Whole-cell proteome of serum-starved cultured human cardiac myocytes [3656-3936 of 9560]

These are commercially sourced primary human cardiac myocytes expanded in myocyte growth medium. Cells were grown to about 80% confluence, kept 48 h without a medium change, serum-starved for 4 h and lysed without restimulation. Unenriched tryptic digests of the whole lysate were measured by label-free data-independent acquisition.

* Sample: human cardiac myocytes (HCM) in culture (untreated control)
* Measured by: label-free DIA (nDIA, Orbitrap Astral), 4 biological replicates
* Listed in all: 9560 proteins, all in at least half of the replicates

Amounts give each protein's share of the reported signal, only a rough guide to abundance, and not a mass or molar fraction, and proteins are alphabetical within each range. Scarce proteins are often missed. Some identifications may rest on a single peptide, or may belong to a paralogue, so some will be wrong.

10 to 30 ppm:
ABCD2; ACBD5; AGO2; AHCTF1; AIFM2; ALG1; ALG11; ANKHD1; ANKRD28; ANO6; APIP; ARAP1; ARHGEF10; ARHGEF40; ARL2BP; ARMC9; ARRB1; ARSA; ASAP2; ASCC1; ASPSCR1; ATL2; ATXN2; ATXN3; AVEN.
B4GALT7; BAG5; BCL7C; BCR; BET1L; BLOC1S1; BORCS5; BUD31; C11orf54; C2CD5; CALHM5; CAMK1; CAPN7; CBFB; CC2D1A; CC2D1B; CCDC92; CCNYL1; CD46; CDC42EP2; CEPT1; CKM; CLPB; CLU; CMC2.
COA6; COG2; COIL; COL18A1; COL8A1; CPSF2; CSNK1E; CST3; CTSK; CYTH2; DBR1; DCBLD2; DDX10; DDX20; DDX24; DDX49; DDX54; DERPC; DESI1; DGCR8; DGKA; DHPS; DIDO1; DIMT1; DIP2A.
DNAJB6; EBF3; ECE1; EEFSEC; EHHADH; ELOA; ELOVL5; EXOC6; FAM136A; FAM168A; FAS; FBXO7; FCF1; FDFT1; FECH; FGF2; FKBP14; FKBP5; FRYL; FUCA2; FUT8; FYCO1; GK; GOLM1; GOSR1.
GPAT4; GPHN; GPN3; GPR89A/GPR89B; GPX7; GRIPAP1; GTF2B; GTF2E1; GTF3C2; GTPBP1; HERC1; HIGD1A; HLTF; HS2ST1; HSDL1; HYCC1; ID1; IKBKG; IL6ST; ISYNA1; ITGA1; ITGA8; ITPRID2; ITSN2; KDM2A.
LCMT1; LIMS2; LRCH3; LRRC8A; LTV1; MACROD1; MAFG; MAN1B1; MAPK15; MAPK8IP3; MBLAC2; MCMBP; MDN1; MEAK7; MIPEP; MMP1; MOB4; MORF4L2; MPC2; MROH1; MRPL44; MRPS10; MRPS18A; MT-ND4; MTIF2.
MTR; MVB12A; MYCBP2; NADSYN1; NAT14; NBN; NCKIPSD; NDUFAF7; NF2; NFASC; NFIC; NMD3; NME2P1; NME3; NME4; NMNAT1; NOL9; NOP10; NOP14; NOSIP; NPEPL1; NR2F2; NSA2; NUBP2; NUDT2.
NUP58; OSBPL10; OSBPL11; PARD3; PBRM1; PDE2A; PDXP; PHAX; PIANP; PIR; PLCG1; PLXNA1; PNKP; POGLUT2; POLA1; POLR1A; POLR2K; PPAN; PPFIA1; PPFIBP2; PPHLN1; PPP1R21; PPP1R9B; PRIM1; PRKAA2.
PRKG2; PTCD3; PTGR3; PTPN9; PUDP; QRICH1; RAB11FIP5; RAB43; RABEP1; RACGAP1; RAPH1; RBM19; RETREG2; RETREG3; RFC1; RIGI; RPP38; RPP40; RPS6KB2; RPTOR; RRAGC; RUFY2; RXRB; SCFD2; SCRN3.
SDSL; SERPINE2; SH3BP1; SHOC2; SLC12A9; SLC1A4; SLC30A1; SLC31A1; SLC67A1; SLC7A1; SLC7A2; SLFN5; SMAD9; SMARCA1; SPC24; SRGAP2; SRXN1; SSH3; STAG1; STAG2; STAU2; SYMPK; SYNGR2; SYNPO2; TAB1.
TBC1D10B; TBC1D24; TBL1X; TDRD15; TGS1; THOC3; TMEM192; TMEM63A; TMEM70; TRAF2; TRAPPC2L; TRAPPC8; TRIM3; TRMT2A; TTC38; TTC39C; UBAC1; USP19; UTP14C; VIPAS39; VPS51; VRK2; WASH6P; WDR44; WDR46.
YIPF3; ZC2HC1A; ZC3H11A; ZCCHC9; ZFPL1; ZMYND8.